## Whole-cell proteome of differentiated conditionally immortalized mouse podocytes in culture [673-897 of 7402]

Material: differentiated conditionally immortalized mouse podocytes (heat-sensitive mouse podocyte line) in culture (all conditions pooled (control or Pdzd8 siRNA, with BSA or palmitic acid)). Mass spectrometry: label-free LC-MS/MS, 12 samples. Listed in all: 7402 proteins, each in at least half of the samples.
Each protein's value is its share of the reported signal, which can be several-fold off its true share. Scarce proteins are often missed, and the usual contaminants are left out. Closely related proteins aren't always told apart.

- H2-K1 (H-2 class I histocompatibility antigen, K-B alpha chain) [P01901]	0.022%
- Mthfd1 (C-1-tetrahydrofolate synthase, cytoplasmic) [Q922D8]	0.022%
- Ruvbl2 (RuvB-like 2) [Q9WTM5]	0.022%
- Ablim1 (Actin-binding LIM protein 1) [Q8K4G5]	0.022%
- Dnajc13 (DnaJ heat shock protein family (Hsp40) member C13) [D4AFX7]	0.022%
- Capns1 (Calpain small subunit 1) [O88456]	0.022%
- Enah (Protein enabled homolog) [Q03173]	0.022%
- Erlin2 (Erlin-2) [Q8BFZ9]	0.022%
- Nans (N-acetylneuraminate-9-phosphate synthase) [Q99J77]	0.022%
- Arsb (Arylsulfatase B) [P50429]	0.022%
- Opa1 (Dynamin-like GTPase OPA1, mitochondrial) [P58281]	0.022%
- Poglut1 (Protein O-glucosyltransferase 1) [Q8BYB9]	0.022%
- Naca (Nascent polypeptide-associated complex subunit alpha, muscle-specific form) [P70670]	0.022%
- Aimp1 (Aminoacyl tRNA synthase complex-interacting multifunctional protein 1) [P31230]	0.022%
- Idh1 (Isocitrate dehydrogenase [NADP] cytoplasmic) [O88844]	0.022%
- Afap1 (Actin filament-associated protein 1) [Q80YS6]	0.022%
- Lmnb2 (Lamin-B2) [P21619]	0.022%
- Bag6 (Large proline-rich protein BAG6) [Q9Z1R2]	0.022%
- Ddah2 (Putative hydrolase DDAH2) [Q99LD8]	0.022%
- Adamts1 (A disintegrin and metalloproteinase with thrombospondin motifs 1) [P97857]	0.022%
- Sart3 (Spliceosome associated factor 3, U4/U6 recycling protein) [Q9JLI8]	0.022%
- Ndufs1 (NADH-ubiquinone oxidoreductase 75 kDa subunit, mitochondrial) [Q91VD9]	0.022%
- Hspa4l (Heat shock 70 kDa protein 4L) [P48722]	0.021%
- Limch1 (LIM and calponin homology domains-containing protein 1) [Q3UH68]	0.021%
- Gaa (Lysosomal alpha-glucosidase) [P70699]	0.021%
- Dnajc3 (DnaJ homolog subfamily C member 3) [Q91YW3]	0.021%
- Gba1 (Lysosomal acid glucosylceramidase) [P17439]	0.021%
- Cfl1 (Cofilin-1) [P18760]	0.021%
- Psmc6 (26S proteasome regulatory subunit 10B) [P62334]	0.021%
- Serpinb9 (Leukocyte elastase inhibitor) [O08797]	0.021%
- Colgalt1 (Procollagen galactosyltransferase 1) [Q8K297]	0.021%
- Nhlrc3 (NHL repeat-containing protein 3) [Q8CCH2]	0.021%
- Tmed9 (Transmembrane emp24 domain-containing protein 9) [Q99KF1]	0.021%
- Nup205 (Nucleoporin 205) [B9EJ54]	0.021%
- Ddx39b (Spliceosome RNA helicase Ddx39b) [Q9Z1N5]	0.021%
- Snx1 (Sorting nexin-1) [Q9WV80]	0.021%
- Dnaja1 (DnaJ homolog subfamily A member 1) [P63037]	0.021%
- Uqcrc1 (Cytochrome b-c1 complex subunit 1, mitochondrial) [Q9CZ13]	0.021%
- Timp3 (Metalloproteinase inhibitor 3) [P39876]	0.021%
- Dglucy (D-glutamate cyclase, mitochondrial) [Q8BH86]	0.021%
- Atp6v1b2 (V-type proton ATPase subunit B, brain isoform) [P62814]	0.021%
- Arhgef12 (Rho guanine nucleotide exchange factor 12) [Q8R4H2]	0.021%
- Pitpnb (Phosphatidylinositol transfer protein beta isoform) [P53811]	0.021%
- P4ha2 (Prolyl 4-hydroxylase subunit alpha-2) [Q60716]	0.021%
- Myo1d (Unconventional myosin-Id) [Q5SYD0]	0.021%
- Nsfl1c (NSFL1 cofactor p47) [Q9CZ44]	0.021%
- Col4a1 (Collagen alpha-1(IV) chain) [P02463]	0.021%
- Glod4 (Glyoxalase domain-containing protein 4) [Q9CPV4]	0.021%
- Pla2g15 (Lysosomal phospholipase A and acyltransferase) [Q8VEB4]	0.021%
- Eps15l1 (Epidermal growth factor receptor substrate 15-like 1) [Q60902]	0.021%
- Ap3b1 (AP-3 complex subunit beta-1) [Q9Z1T1]	0.02%
- Angptl2 (Angiopoietin-related protein 2) [Q9R045]	0.02%
- Tor1aip1 (Torsin-1A-interacting protein 1) [Q921T2]	0.02%
- Rps9 (Small ribosomal subunit protein uS4) [Q6ZWN5]	0.02%
- Rb1cc1 (RB1-inducible coiled-coil protein 1) [Q9ESK9]	0.02%
- Scpep1 (Retinoid-inducible serine carboxypeptidase) [Q920A5]	0.02%
- Picalm (Phosphatidylinositol-binding clathrin assembly protein) [Q7M6Y3]	0.02%
- Ptk2b (Protein-tyrosine kinase 2-beta) [Q9QVP9]	0.02%
- Cpe (Carboxypeptidase E) [Q00493]	0.02%
- Mxra8 (Matrix remodeling-associated protein 8) [Q9DBV4]	0.02%
- Pcbp2 (Poly(rC)-binding protein 2) [Q61990]	0.02%
- Ppp2r5d (Serine/threonine-protein phosphatase 2A 56 kDa regulatory subunit) [Q7TNL5]	0.02%
- Dync1i2 (Cytoplasmic dynein 1 intermediate chain 2) [O88487]	0.02%
- Slc12a2 (Solute carrier family 12 member 2) [P55012]	0.02%
- Thop1 (Thimet oligopeptidase) [Q8C1A5]	0.02%
- Gmds (GDP-mannose 4,6 dehydratase) [Q8K0C9]	0.02%
- Gla (Alpha-galactosidase A) [P51569]	0.02%
- Uggt2 (UDP-glucose glycoprotein glucosyltransferase 2) [E9Q4X2]	0.02%
- Nrdc (Nardilysin) [Q8BHG1]	0.02%
- Cdc42bpg (Serine/threonine-protein kinase MRCK gamma) [Q80UW5]	0.02%
- Dnm1l (Dynamin-1-like protein) [Q8K1M6]	0.02%
- Rangap1 (Ran GTPase-activating protein 1) [P46061]	0.02%
- Pip4k2a (Phosphatidylinositol 5-phosphate 4-kinase type-2 alpha) [O70172]	0.02%
- Aifm1 (Apoptosis-inducing factor 1, mitochondrial) [Q9Z0X1]	0.02%
- Hm13 (Signal peptide peptidase) [Q9D8V0]	0.02%
- Ssb (Lupus La protein homolog) [P32067]	0.02%
- U2af2 (Splicing factor U2AF 65 kDa subunit) [P26369]	0.02%
- Twf1 (Twinfilin-1) [Q91YR1]	0.019%
- Usp14 (Ubiquitin carboxyl-terminal hydrolase 14) [Q9JMA1]	0.019%
- Osbp (Oxysterol-binding protein 1) [Q3B7Z2]	0.019%
- Idh3a (Isocitrate dehydrogenase [NAD] subunit alpha, mitochondrial) [Q9D6R2]	0.019%
- Cadm1 (Cell adhesion molecule 1) [Q8R5M8]	0.019%
- Sema3e (Semaphorin-3E) [P70275]	0.019%
- Capza1 (F-actin-capping protein subunit alpha-1) [P47753]	0.019%
- Fbln1 (Fibulin-1) [Q08879]	0.019%
- Sugt1 (Protein SGT1 homolog) [Q9CX34]	0.019%
- Otub1 (Ubiquitin thioesterase OTUB1) [Q7TQI3]	0.019%
- Map1s (Microtubule-associated protein 1S) [Q8C052]	0.019%
- Dnm2 (Dynamin-2) [P39054]	0.019%
- Slc25a1 (Tricarboxylate transport protein, mitochondrial) [Q8JZU2]	0.019%
- Arpc5 (Actin-related protein 2/3 complex subunit 5) [Q9CPW4]	0.019%
- Ptgfrn (Prostaglandin F2 receptor negative regulator) [Q9WV91]	0.019%
- Lamc1 (Laminin subunit gamma-1) [P02468]	0.019%
- Eif3j1 (Eukaryotic translation initiation factor 3 subunit J-A) [Q3UGC7]	0.019%
- Slc25a13 (Electrogenic aspartate/glutamate antiporter SLC25A13, mitochondrial) [Q9QXX4]	0.019%
- Flii (Protein flightless-1 homolog) [Q9JJ28]	0.019%
- Afap1l2 (Actin filament-associated protein 1-like 2) [Q5DTU0]	0.019%
- Hmga2 (High mobility group protein HMGI-C) [P52927]	0.019%
- Kirrel1 (Kin of IRRE-like protein 1) [Q80W68]	0.019%
- Psmd12 (26S proteasome non-ATPase regulatory subunit 12) [Q9D8W5]	0.019%
- Nckap1 (Nck-associated protein 1) [P28660]	0.019%
- Specc1l (Cytospin-A) [Q2KN98]	0.019%
- Hgs (Hepatocyte growth factor-regulated tyrosine kinase substrate) [Q99LI8]	0.019%
- Sema3c (Semaphorin-3C) [Q62181]	0.019%
- Glmp (Glycosylated lysosomal membrane protein) [Q9JHJ3]	0.019%
- Rnpep (Aminopeptidase B) [Q8VCT3]	0.019%
- Aldh9a1 (4-trimethylaminobutyraldehyde dehydrogenase) [Q9JLJ2]	0.019%
- Lrpap1 (Alpha-2-macroglobulin receptor-associated protein) [P55302]	0.019%
- Khdrbs1 (KH domain-containing, RNA-binding, signal transduction-associated protein 1) [Q60749]	0.019%
- Farsb (Phenylalanine--tRNA ligase beta subunit) [Q9WUA2]	0.019%
- Klc1 (Kinesin light chain 1) [O88447]	0.019%
- Eif3g (Eukaryotic translation initiation factor 3 subunit G) [Q9Z1D1]	0.019%
- Iars2 (Isoleucine--tRNA ligase, mitochondrial) [Q8BIJ6]	0.019%
- Osbpl3 (Oxysterol-binding protein-related protein 3) [Q9DBS9]	0.019%
- Dock1 (Dedicator of cytokinesis protein 1) [Q8BUR4]	0.019%
- Ckap5 (Cytoskeleton-associated protein 5) [A2AGT5]	0.019%
- Acp2 (Lysosomal acid phosphatase) [P24638]	0.019%
- Ston1 (Stonin-1) [Q8CDJ8]	0.018%
- Emc1 (ER membrane protein complex subunit 1) [Q8C7X2]	0.018%
- Fubp3 (Far upstream element (FUSE) binding protein 3) [A2AJ72]	0.018%
- Psmc4 (26S proteasome regulatory subunit 6B) [P54775]	0.018%
- Mtdh (Protein LYRIC) [Q80WJ7]	0.018%
- Hnrnpab (Heterogeneous nuclear ribonucleoprotein A/B) [Q99020]	0.018%
- Atxn2l (Ataxin-2-like protein) [Q7TQH0]	0.018%
- Cnot1 (CCR4-NOT transcription complex subunit 1) [Q6ZQ08]	0.018%
- Enpp5 (Ectonucleotide pyrophosphatase/phosphodiesterase family member 5) [Q9EQG7]	0.018%
- Sel1l (Protein sel-1 homolog 1) [Q9Z2G6]	0.018%
- Pitpna (Phosphatidylinositol transfer protein alpha isoform) [P53810]	0.018%
- Pbxip1 (Pre-B-cell leukemia transcription factor-interacting protein 1) [Q3TVI8]	0.018%
- Pdia5 (Protein disulfide-isomerase A5) [Q921X9]	0.018%
- Huwe1 (E3 ubiquitin-protein ligase HUWE1) [Q7TMY8]	0.018%
- Ddx6 (Probable ATP-dependent RNA helicase DDX6) [P54823]	0.018%
- Exoc4 (Exocyst complex component 4) [O35382]	0.018%
- Kars1 (Lysine--tRNA ligase) [Q99MN1]	0.018%
- Slc25a12 (Electrogenic aspartate/glutamate antiporter SLC25A12, mitochondrial) [Q8BH59]	0.018%
- Top2b (DNA topoisomerase 2-beta) [Q64511]	0.018%
- Rps12 (Small ribosomal subunit protein eS12) [P63323]	0.018%
- Ero1a (ERO1-like protein alpha) [Q8R180]	0.018%
- Prrc2a (Protein PRRC2A) [Q7TSC1]	0.018%
- Shroom3 (Protein Shroom3) [Q9QXN0]	0.018%
- Uba6 (Ubiquitin-like modifier-activating enzyme 6) [Q8C7R4]	0.018%
- Pygb (Glycogen phosphorylase, brain form) [Q8CI94]	0.018%
- Psmd6 (26S proteasome non-ATPase regulatory subunit 6) [Q99JI4]	0.018%
- Gls (Glutaminase kidney isoform, mitochondrial) [D3Z7P3]	0.018%
- Hectd1 (E3 ubiquitin-protein ligase HECTD1) [Q69ZR2]	0.018%
- Capg (Macrophage-capping protein) [P24452]	0.018%
- Prrc2c (Protein PRRC2C) [Q3TLH4]	0.018%
- Tmed4 (Transmembrane emp24 domain-containing protein 4) [Q8R1V4]	0.018%
- Anxa7 (Annexin A7) [Q07076]	0.018%
- L1cam (Neural cell adhesion molecule L1) [P11627]	0.018%
- Casp6 (Caspase-6) [O08738]	0.018%
- Sec24b (Sec24 related gene family, member B (S. cerevisiae)) [Q80ZX0]	0.017%
- Mybbp1a (Myb-binding protein 1A) [Q7TPV4]	0.017%
- Ecpas (Proteasome adapter and scaffold protein ECM29) [Q6PDI5]	0.017%
- Sh3bgrl (Adapter Sh3bgrl) [Q9JJU8]	0.017%
- F3 (Tissue factor) [P20352]	0.017%
- Marcksl1 (MARCKS-related protein) [P28667]	0.017%
- Samd9l (Sterile alpha motif domain-containing protein 9-like) [Q69Z37]	0.017%
- Dnaja2 (DnaJ homolog subfamily A member 2) [Q9QYJ0]	0.017%
- Apmap (Adipocyte plasma membrane-associated protein) [Q9D7N9]	0.017%
- Wars1 (Tryptophan--tRNA ligase, cytoplasmic) [P32921]	0.017%
- Abcc4 (ATP-binding cassette sub-family C member 4) [E9Q236]	0.017%
- Trim25 (E3 ubiquitin/ISG15 ligase TRIM25) [Q61510]	0.017%
- Clint1 (Clathrin interactor 1) [Q99KN9]	0.017%
- Ssr1 (Translocon-associated protein subunit alpha) [Q9CY50]	0.017%
- Anp32b (Acidic leucine-rich nuclear phosphoprotein 32 family member B) [Q9EST5]	0.017%
- Papss2 (Bifunctional 3'-phosphoadenosine 5'-phosphosulfate synthase 2) [O88428]	0.017%
- Bzw1 (eIF5-mimic protein 2) [Q9CQC6]	0.017%
- Ccdc93 (Coiled-coil domain-containing protein 93) [Q7TQK5]	0.017%
- Tbc1d10a (TBC1 domain family member 10A) [P58802]	0.017%
- Psrc1 (Proline/serine-rich coiled-coil protein 1) [Q9D0P7]	0.017%
- Prdx3 (Thioredoxin-dependent peroxide reductase, mitochondrial) [P20108]	0.017%
- Rps28 (Small ribosomal subunit protein eS28) [P62858]	0.017%
- Ncam1 (Neural cell adhesion molecule 1) [P13595]	0.017%
- Rps17 (Small ribosomal subunit protein eS17) [P63276]	0.017%
- Sorl1 (Sortilin-related receptor) [O88307]	0.017%
- Luzp1 (Leucine zipper protein 1) [Q8R4U7]	0.017%
- Prpf6 (Pre-mRNA-processing factor 6) [Q91YR7]	0.017%
- Cpox (Oxygen-dependent coproporphyrinogen-III oxidase, mitochondrial) [P36552]	0.017%
- Cse1l (Exportin-2) [Q9ERK4]	0.017%
- Stxbp1 (Syntaxin-binding protein 1) [O08599]	0.017%
- Rpl13 (Large ribosomal subunit protein eL13) [P47963]	0.017%
- Abca1 (Phospholipid-transporting ATPase ABCA1) [P41233]	0.017%
- Psmb6 (Proteasome subunit beta type-6) [Q60692]	0.017%
- Clmn (Calmin) [Q8C5W0]	0.017%
- Tjp2 (Tight junction protein 2) [Q9Z0U1]	0.017%
- Tes (Testin) [P47226]	0.017%
- Igf1r (Insulin-like growth factor 1 receptor) [Q60751]	0.017%
- Filip1l (Filamin A-interacting protein 1-like) [Q6P6L0]	0.017%
- Fhod1 (FH1/FH2 domain-containing protein 1) [Q6P9Q4]	0.017%
- Cul3 (Cullin-3) [Q9JLV5]	0.017%
- Pkn2 (Serine/threonine-protein kinase N2) [Q8BWW9]	0.016%
- F11r (Junctional adhesion molecule A) [O88792]	0.016%
- Rpl6 (Large ribosomal subunit protein eL6) [P47911]	0.016%
- Ahsa1 (Activator of 90 kDa heat shock protein ATPase homolog 1) [Q8BK64]	0.016%
- Pon2 (Serum paraoxonase/arylesterase 2) [Q62086]	0.016%
- Rock2 (Rho-associated protein kinase 2) [P70336]	0.016%
- Cyfip1 (Cytoplasmic FMR1-interacting protein 1) [Q7TMB8]	0.016%
- Eif4e (Eukaryotic translation initiation factor 4E) [P63073]	0.016%
- Vwa8 (von Willebrand factor A domain-containing protein 8) [Q8CC88]	0.016%
- C3 (Complement C3) [P01027]	0.016%
- Cep170b (Centrosomal protein of 170 kDa protein B) [Q80U49]	0.016%
- Psme2 (Proteasome activator complex subunit 2) [P97372]	0.016%
- Rnmt (mRNA cap guanine-N(7) methyltransferase) [Q9D0L8]	0.016%
- Capn1 (Calpain-1 catalytic subunit) [O35350]	0.016%
- Bicc1 (Protein bicaudal C homolog 1) [Q99MQ1]	0.016%
- Sorbs1 (Sorbin and SH3 domain-containing protein 1) [Q62417]	0.016%
- Suclg1 (Succinate--CoA ligase [ADP/GDP-forming] subunit alpha, mitochondrial) [Q9WUM5]	0.016%
- Ppa1 (Inorganic pyrophosphatase) [Q9D819]	0.016%
- Aldh1a2 (Retinal dehydrogenase 2) [Q62148]	0.016%
- Srm (Spermidine synthase) [Q64674]	0.016%
- Arhgap1 (Rho GTPase-activating protein 1) [Q5FWK3]	0.016%
- Ftl1 (Ferritin light chain 1) [P29391]	0.016%
- Aldh18a1 (Delta-1-pyrroline-5-carboxylate synthase) [Q9Z110]	0.016%
- Mtor (Serine/threonine-protein kinase mTOR) [Q9JLN9]	0.016%
- Sec13 (Protein SEC13 homolog) [Q9D1M0]	0.016%
- Aldh6a1 (Methylmalonate-semialdehyde/malonate-semialdehyde dehydrogenase [acylating], mitochondrial) [Q9EQ20]	0.016%
- Bmp1 (Bone morphogenetic protein 1) [P98063]	0.016%
- Nap1l4 (Nucleosome assembly protein 1-like 4) [Q78ZA7]	0.016%
- Arhgef2 (Rho guanine nucleotide exchange factor 2) [Q60875]	0.016%
- Cul5 (Cullin-5) [Q9D5V5]	0.016%
- P3h1 (Prolyl 3-hydroxylase 1) [Q3V1T4]	0.016%
- Psmb1 (Proteasome subunit beta type-1) [O09061]	0.016%
- Itga5 (Integrin alpha-5) [P11688]	0.016%
- Clip1 (CAP-Gly domain-containing linker protein 1) [Q922J3]	0.016%